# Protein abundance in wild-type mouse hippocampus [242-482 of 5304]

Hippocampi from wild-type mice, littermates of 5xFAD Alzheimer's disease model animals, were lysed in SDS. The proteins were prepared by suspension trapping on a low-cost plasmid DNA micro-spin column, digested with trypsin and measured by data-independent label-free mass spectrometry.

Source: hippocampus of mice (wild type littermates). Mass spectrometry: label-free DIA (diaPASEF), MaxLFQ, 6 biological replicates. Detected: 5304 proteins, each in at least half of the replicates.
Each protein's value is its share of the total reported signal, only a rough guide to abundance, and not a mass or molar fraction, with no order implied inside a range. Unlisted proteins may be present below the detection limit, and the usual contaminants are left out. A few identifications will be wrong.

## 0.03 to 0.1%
Gene	Protein name
Acot7	Cytosolic acyl coenzyme A thioester hydrolase
Acta2	Actin, aortic smooth muscle
Actr3	Actin-related protein 3
Add1	Alpha-adducin
Ak4	Adenylate kinase 4, mitochondrial
Alcam	CD166 antigen
Aldh2	Aldehyde dehydrogenase, mitochondrial
Aldh5a1	Succinate-semialdehyde dehydrogenase, mitochondrial
Ank2	Ankyrin-2
Anks1b	Ankyrin repeat and sterile alpha motif domain-containing protein 1B
Anxa5	Annexin A5
Anxa6	Annexin A6
Ap2a2	AP-2 complex subunit alpha-2
Apoo	MICOS complex subunit Mic26
Arhgdia	Rho GDP-dissociation inhibitor 1
Arpc1a	Actin-related protein 2/3 complex subunit 1A
Arpc2	Actin-related protein 2/3 complex subunit 2
Arpc5	Actin-related protein 2/3 complex subunit 5
Arpc5l	Actin-related protein 2/3 complex subunit 5-like protein
Asrgl1	Isoaspartyl peptidase/L-asparaginase
Atp2a2	Sarcoplasmic/endoplasmic reticulum calcium ATPase 2
Atp2b2	Plasma membrane calcium-transporting ATPase 2
Atp2b3	Calcium-transporting ATPase
Atp2b4	Plasma membrane calcium-transporting ATPase 4
Atp5if1	ATPase inhibitor, mitochondrial
Atp5mk	ATP synthase F(0) complex subunit k, mitochondrial
Atp6ap1	V-type proton ATPase subunit S1
Atp6v0c	V-type proton ATPase 16 kDa proteolipid subunit c
Atp6v1c1	V-type proton ATPase subunit C 1
Atp6v1d	V-type proton ATPase subunit D
Atp6v1f	V-type proton ATPase subunit F
Atp6v1g2	V-type proton ATPase subunit G 2
Atp6v1h	V-type proton ATPase subunit H
Auh	Methylglutaconyl-CoA hydratase, mitochondrial
Bcan	Brevican core protein
Bdh1	D-beta-hydroxybutyrate dehydrogenase, mitochondrial
Bin1	Myc box-dependent-interacting protein 1
Bsg	Basigin
Bsn	Protein bassoon
Ca2	Carbonic anhydrase 2
Cadm1	Cell adhesion molecule 1
Cadps	Calcium-dependent secretion activator 1
Calb2	Calretinin
Calr	Calreticulin
Canx	Calnexin
Cct8	T-complex protein 1 subunit theta
Chchd3	MICOS complex subunit Mic19
Cisd1	CDGSH iron-sulfur domain-containing protein 1
Cltb	Clathrin light chain B
Cnrip1	CB1 cannabinoid receptor-interacting protein 1
Coro1a	Coronin-1A
Cplx2	Complexin-2
Crmp1	Dihydropyrimidinase-related protein 1
Crym	Ketimine reductase mu-crystallin
Ctbp1	C-terminal-binding protein 1
Cyb5b	Cytochrome b5 type B
Cyfip2	Cytoplasmic FMR1-interacting protein 2
Dbi	Acyl-CoA-binding protein
Dlg2	Disks large homolog 2
Dlg4	Disks large homolog 4
Dnajc5	DnaJ homolog subfamily C member 5
Dnm1l	Dynamin-1-like protein
Dpysl3	Dihydropyrimidinase-related protein 3
Dstn	Destrin
Dynll2	Dynein light chain 2, cytoplasmic
Eef2	Elongation factor 2
Ezr	Ezrin
Fth1	Ferritin heavy chain
Gabra1	Gamma-aminobutyric acid receptor subunit alpha-1
Gda	Guanine deaminase
Gja1	Gap junction alpha-1 protein
Glo1	Lactoylglutathione lyase
Gls	Glutaminase kidney isoform, mitochondrial
Gna11	Guanine nucleotide-binding protein subunit alpha-11
Gnaz	Guanine nucleotide-binding protein G(z) subunit alpha
Gng12	Guanine nucleotide-binding protein G(I)/G(S)/G(O) subunit gamma-12
Gng4	Guanine nucleotide-binding protein G(I)/G(S)/G(O) subunit gamma-4
Gng7	Guanine nucleotide-binding protein G(I)/G(S)/G(O) subunit gamma-7
Gprin1	G protein-regulated inducer of neurite outgrowth 1
Gria1	Glutamate receptor 1
Gria2	Glutamate receptor 2
Grin1	Glutamate receptor ionotropic, NMDA 1
Gstp1	Glutathione S-transferase P 1
Hadhb	Trifunctional enzyme subunit beta, mitochondrial
Hba	Hemoglobin subunit alpha
Hint1	Adenosine 5'-monophosphoramidase HINT1
Hras	GTPase HRas
Hsd17b10	3-hydroxyacyl-CoA dehydrogenase type-2
Hsp90aa1	Heat shock protein HSP 90-alpha
Hsp90b1	Endoplasmin
Icam5	Intercellular adhesion molecule 5
Idh2	Isocitrate dehydrogenase [NADP], mitochondrial
Idh3g	Isocitrate dehydrogenase [NAD] subunit gamma 1, mitochondrial
Igsf8	Immunoglobulin superfamily member 8
Immt	MICOS complex subunit Mic60
Ina	Alpha-internexin
Kcnab2	Voltage-gated potassium channel subunit beta-2
Kras	GTPase KRas
Letm1	Mitochondrial proton/calcium exchanger protein
Lgi1	Leucine-rich glioma-inactivated protein 1
Ly6h	Lymphocyte antigen 6H
Mag	Myelin-associated glycoprotein
Mal2	Protein MAL2
Map1b	Microtubule-associated protein 1B
Map1lc3b	Microtubule-associated protein 1 light chain 3 beta
Map2	Microtubule-associated protein 2
Mapk1	Mitogen-activated protein kinase 1
Mcu	Calcium uniporter protein, mitochondrial
Mpc1	Mitochondrial pyruvate carrier 1
Mtch2	Mitochondrial carrier homolog 2
Mtco1	Cytochrome c oxidase subunit 1
Napa	Alpha-soluble NSF attachment protein
Napg	Gamma-soluble NSF attachment protein
Ncald	Neurocalcin-delta
Ncdn	Neurochondrin
Nckap1	Nck-associated protein 1
Ndrg3	Protein NDRG3
Ndufa11	NADH dehydrogenase [ubiquinone] 1 alpha subcomplex subunit 11
Ndufa12	NADH dehydrogenase [ubiquinone] 1 alpha subcomplex subunit 12
Ndufa2	NADH dehydrogenase [ubiquinone] 1 alpha subcomplex subunit 2
Ndufa5	NADH dehydrogenase [ubiquinone] 1 alpha subcomplex subunit 5
Ndufa6	NADH dehydrogenase [ubiquinone] 1 alpha subcomplex subunit 6
Ndufa7	NADH dehydrogenase [ubiquinone] 1 alpha subcomplex subunit 7
Ndufa9	NADH dehydrogenase [ubiquinone] 1 alpha subcomplex subunit 9, mitochondrial
Ndufab1	Acyl carrier protein, mitochondrial
Ndufb1	NADH dehydrogenase [ubiquinone] 1 beta subcomplex subunit 1
Ndufb4	NADH dehydrogenase [ubiquinone] 1 beta subcomplex subunit 4
Ndufb9	NADH dehydrogenase [ubiquinone] 1 beta subcomplex subunit 9
Ndufc2	NADH dehydrogenase [ubiquinone] 1 subunit C2
Ndufs2	NADH dehydrogenase [ubiquinone] iron-sulfur protein 2, mitochondrial
Ndufs4	NADH dehydrogenase [ubiquinone] iron-sulfur protein 4, mitochondrial
Ndufs7	NADH dehydrogenase [ubiquinone] iron-sulfur protein 7, mitochondrial
Ndufs8	NADH dehydrogenase [ubiquinone] iron-sulfur protein 8, mitochondrial
Ndufv3	NADH dehydrogenase [ubiquinone] flavoprotein 3, mitochondrial
Necap1	Adaptin ear-binding coat-associated protein 1
Nefl	Neurofilament light polypeptide
Negr1	Neuronal growth regulator 1
Nfasc	Neurofascin
Nherf1	Na(+)/H(+) exchange regulatory cofactor NHE-RF1
Nme1	Nucleoside diphosphate kinase A
Nt5dc3	5'-nucleotidase domain-containing protein 3
Ogdhl	Transket_pyr domain-containing protein
Opa1	Dynamin-like GTPase OPA1, mitochondrial
Opcml	Opioid binding protein/cell adhesion molecule-like
Pafah1b2	Platelet-activating factor acetylhydrolase IB subunit alpha2
Pcp4	Calmodulin regulator protein PCP4
Pcsk1n	ProSAAS
Pdhx	Pyruvate dehydrogenase protein X component, mitochondrial
Pdia3	Protein disulfide-isomerase A3
Pfkm	ATP-dependent 6-phosphofructokinase, muscle type
Pfn1	Profilin-1
Pfn2	Profilin-2
Pgam1	Phosphoglycerate mutase 1
Pgm2l1	Glucose 1,6-bisphosphate synthase
Pgrmc1	Membrane-associated progesterone receptor component 1
Phyhipl	Phytanoyl-CoA hydroxylase-interacting protein-like
Plpp3	Phospholipid phosphatase 3
Ppib	Peptidyl-prolyl cis-trans isomerase B
Ppp2cb	Serine/threonine-protein phosphatase 2A catalytic subunit beta isoform
Ppp2r1a	Serine/threonine-protein phosphatase 2A 65 kDa regulatory subunit A alpha isoform
Ppp3r1	Calcineurin subunit B type 1
Prdx1	Peroxiredoxin-1
Prdx2	Peroxiredoxin-2
Prdx3	Thioredoxin-dependent peroxide reductase, mitochondrial
Prdx4	Peroxiredoxin-4
Prkacb	cAMP-dependent protein kinase catalytic subunit beta
Prkcb	Protein kinase C beta type
Prnp	Major prion protein
Prxl2a	Peroxiredoxin-like 2A
Ptprz1	Receptor-type tyrosine-protein phosphatase zeta
Pura	Transcriptional activator protein Pur-alpha
Pygb	Glycogen phosphorylase, brain form
Qdpr	Dihydropteridine reductase
Rab11b	Ras-related protein Rab-11B
Rab14	Ras-related protein Rab-14
Rab1b	Ras-related protein Rab-1B
Rab2a	Ras-related protein Rab-2A
Rab35	Ras-related protein Rab-35
Rab5a	Ras-related protein Rab-5A
Rab6a	Ras-related protein Rab-6A
Rab7a	Ras-related protein Rab-7a
Ran	GTP-binding nuclear protein Ran
Rap1a	Ras-related protein Rap-1A
Rap2b	Ras-related protein Rap-2b
Rhoa	Transforming protein RhoA
Rhob	Rho-related GTP-binding protein RhoB
Rida	2-iminobutanoate/2-iminopropanoate deaminase
Rpl23a	Large ribosomal subunit protein uL23
Rpl27a	Large ribosomal subunit protein uL15
Rpl6	Large ribosomal subunit protein eL6
Rplp2	Large ribosomal subunit protein P2
Rps16	Small ribosomal subunit protein uS9
Rps18	Small ribosomal subunit protein uS13
Rps25	Small ribosomal subunit protein eS25
Rps3	Small ribosomal subunit protein uS3
Rps9	Small ribosomal subunit protein uS4
Rpsa	Small ribosomal subunit protein uS2
Rtn1	Reticulon-1
Rtn3	Reticulon-3
Samm50	Sorting and assembly machinery component 50 homolog
Scamp1	Secretory carrier-associated membrane protein 1
Scamp5	Secretory carrier-associated membrane protein 5
Sdha	Succinate dehydrogenase [ubiquinone] flavoprotein subunit, mitochondrial
Septin11	Septin-11
Septin4	Septin-4
Septin8	Septin-8
Sfxn1	Sideroflexin-1
Sfxn5	Sideroflexin-5
Sirpa	Tyrosine-protein phosphatase non-receptor type substrate 1
Sirt2	NAD-dependent protein deacetylase sirtuin-2
Slc12a5	Solute carrier family 12 member 5
Slc2a3	Solute carrier family 2, facilitated glucose transporter member 3
Slc4a4	Electrogenic sodium bicarbonate cotransporter 1
Slc8a1	Sodium/calcium exchanger 1
Sod1	Superoxide dismutase [Cu-Zn]
Stip1	Stress-induced-phosphoprotein 1
Stx1a	Syntaxin-1A
Sucla2	Succinate--CoA ligase [ADP-forming] subunit beta, mitochondrial
Suclg1	Succinate--CoA ligase [ADP/GDP-forming] subunit alpha, mitochondrial
Sv2a	Synaptic vesicle glycoprotein 2A
Sv2b	Synaptic vesicle glycoprotein 2B
Synj1	Synaptojanin-1
Syt5	Synaptotagmin-5
Timm10	Mitochondrial import inner membrane translocase subunit Tim10
Timm13	Mitochondrial import inner membrane translocase subunit Tim13
Timm9	Mitochondrial import inner membrane translocase subunit Tim9
Tkt	Transketolase
Tmsb4x	Thymosin beta-4
Tomm70	Mitochondrial import receptor subunit TOM70
Tpm3	Tropomyosin alpha-3 chain
Tubb2b	Tubulin beta-2B chain
Txn	Thioredoxin
Uba1	Ubiquitin-like modifier-activating enzyme 1
Ube2n	Ubiquitin-conjugating enzyme E2 N
Ube2v2	Ubiquitin-conjugating enzyme E2 variant 2
Uqcrh	Cytochrome b-c1 complex subunit 6, mitochondrial
Uqcrq	Cytochrome b-c1 complex subunit 8
Vapa	Vesicle-associated membrane protein-associated protein A
Vcp	Transitional endoplasmic reticulum ATPase
Wdr1	WD repeat-containing protein 1
Ywhaq	14-3-3 protein theta